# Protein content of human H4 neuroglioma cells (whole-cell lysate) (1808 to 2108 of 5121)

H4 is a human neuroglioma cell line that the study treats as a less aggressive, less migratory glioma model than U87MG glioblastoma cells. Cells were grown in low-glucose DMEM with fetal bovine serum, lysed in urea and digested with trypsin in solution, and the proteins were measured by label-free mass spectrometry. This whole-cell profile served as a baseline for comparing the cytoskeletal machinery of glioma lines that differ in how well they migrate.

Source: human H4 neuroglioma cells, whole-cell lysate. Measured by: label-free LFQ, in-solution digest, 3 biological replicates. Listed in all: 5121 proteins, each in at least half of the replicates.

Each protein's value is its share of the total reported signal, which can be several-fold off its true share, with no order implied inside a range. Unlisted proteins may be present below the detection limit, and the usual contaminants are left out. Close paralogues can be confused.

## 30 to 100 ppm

  AASS
  ABHD11
  ABHD12
  ACSS3
  ADAM10
  ADAM9
  ADRM1
  AGRN
  AKT1S1
  ALDH1L2
  ALDH3A1
  ALG2
  AMPD2
  ANKRD17
  ANKRD28
  ANLN
  AP1B1
  AP1M1
  ARHGAP35
  ARPC5L
  ASAH1
  ASCC3
  ASPSCR1
  ATP2B4
  ATP6V0D1
  ATP6V1E1
  ATP6V1H
  BABAM1
  BCAT1
  BCL2L13
  BICD2
  CAMK2G
  CARHSP1
  CARM1
  CASK
  CCAR1
  CCDC22
  CCDC6
  CD109
  CDC73
  CEBPZ
  CFL2
  CHID1
  CHORDC1
  CLINT1
  CLIP1
  CLPTM1L
  CMAS
  CMBL
  CNOT9
  CPD
  CPSF7
  CSK
  CUL2
  CUL4A
  CUX1
  CYB5R1
  CYRIB
  DDR2
  DDX23
  DDX3Y
  DDX41
  DDX54
  DFFA
  DHCR7
  DHX29
  DIS3
  DNAJC7
  DNASE2
  DOHH
  DUSP3
  ECI2
  EEF1E1
  EEFSEC
  EIF2AK2
  EIF2B3
  ELAC2
  EML4
  EPHA2
  EXOC1
  FAHD1
  FBXL18
  FHL2
  FHOD1
  FKBP2
  GAK
  GALNT7
  GATAD2B
  GIGYF2
  GLMP
  GLRX
  GNPNAT1
  GPNMB
  GPT2
  GRN
  GSS
  GTF3C4
  HDGFL2
  HDHD5
  HEBP1
  HECTD1
  HELZ2
  HIP1
  HMGB2
  HPCAL1/HPCA
  IFI35
  IGF2BP1
  IGFBP3
  IK
  ISG15
  ITGA4
  ITGA6
  KDM1A
  KIAA2013
  KIF2C
  KIF4A
  L1CAM
  LACTB
  LBR
  LIG1
  LIG3
  LIMS1
  LRRC40
  LSG1
  LSM8
  LUZP1
  LYPLA1
  MAD1L1
  MAGEC1
  MAN2B1
  MAP1LC3B/MAP1LC3B2
  MAVS
  MCAM
  MCCC1
  MCMBP
  MFGE8
  MFN2
  MGAT1
  MIX23
  MRE11
  MRPL14
  MRPL17
  MRPL38
  MRPL41
  MRPL45
  MRPL49
  MRPS2
  MRPS27
  MRPS30
  MRPS7
  MRPS9
  MTA2
  MTX2
  MYCBP
  MYH14
  MYL1/MYL3
  NADK2
  NAE1
  NBAS
  NDUFA4
  NEDD8
  NHLRC2
  NIF3L1
  NOL9
  NOP16
  NPTN
  NRBP1
  NRP1
  NTPCR
  NUDT5
  NUFIP2
  OCIAD2
  OSBPL8
  P3H4
  PAFAH1B1
  PARP4
  PDAP1
  PDCD10
  PDPR
  PECR
  PES1
  PFDN1
  PFDN5
  PGM2
  PHPT1
  PIN1
  PLRG1
  PNO1
  PNPLA6
  POLD2
  POLDIP3
  POLR1D
  PPP1R14B
  PPP2R5D
  PPP4C
  PRAF2
  PRKACB
  PRKCA
  PRKCI
  PRNP
  PRPSAP1
  PSIP1
  PSMD9
  PSMG1
  PTPN1
  PTPN23
  PWP1
  RAB3GAP1
  RAB8A
  RAP2B
  RBM12
  RBM15
  RBM28
  RBM42
  RBM8A
  RCN2
  RFC3
  RIF1
  RNMT
  RPL37A
  RPL7L1
  RPS6KA3
  RRS1
  RTCA
  SAMD4B
  SCAMP2
  SCCPDH
  SCYL1
  SEC24B
  SEPTIN10
  SF3B5
  SH3BGRL
  SH3BP4
  SKIC2
  SKIC8
  SLC1A4
  SLC25A1
  SLC25A12
  SLC27A4
  SLC2A3/SLC2A14
  SLC30A1
  SMAP
  SMARCC1
  SMARCE1
  SMCHD1
  SNAP23
  SNX1
  SOD2
  SPCS1
  SPTBN2
  STEAP3
  STX12
  STX18
  STX5
  SULT1A1/SULT1A2
  SUMO1
  SUN2
  SYMPK
  SYNPO
  SYPL1
  TBC1D9B
  TBCE
  TBL1XR1
  TGFB1
  THEM6
  TIGAR
  TIMP3
  TKFC
  TMA16
  TMCO1
  TMEM11
  TMEM126A
  TMEM192
  TMEM214
  TMX2
  TNPO2
  TOLLIP
  TPX2
  TRA2A
  TRAPPC3
  TRIO
  TRIP12
  TSNAX
  UBA3
  UBE2G2
  UBE3C
  UBLCP1
  UBXN4
  UFL1
  UNC45A
  UTP20
  VAMP7
  VPS13C
  VPS4B
  VTA1
  WASF2
  WDR12
  YLPM1
  ZC3H4
  ZNF207
  ZPR1